Title: Mycobacterium tuberculosis Rv0281 (Putative S-adenosyl-L-methionine-dependent methyltransferase Rv0281)

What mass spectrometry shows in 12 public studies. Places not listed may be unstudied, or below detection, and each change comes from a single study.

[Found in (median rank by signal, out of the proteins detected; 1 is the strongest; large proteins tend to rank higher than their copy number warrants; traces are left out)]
cultured cells: no. 380 of 2000 (11 studies, middle half 310 to 450)

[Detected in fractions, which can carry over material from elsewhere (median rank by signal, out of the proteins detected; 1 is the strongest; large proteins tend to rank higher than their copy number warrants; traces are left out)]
cultured cells, culture medium: no. 200 of 780 (1 study)

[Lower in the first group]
acid stress pH 4.5 vs pH 6.5 — culture filtrate of Mycobacterium tuberculosis clinical isolate S169 cultures — quantified only in pH 6.5 (n=3)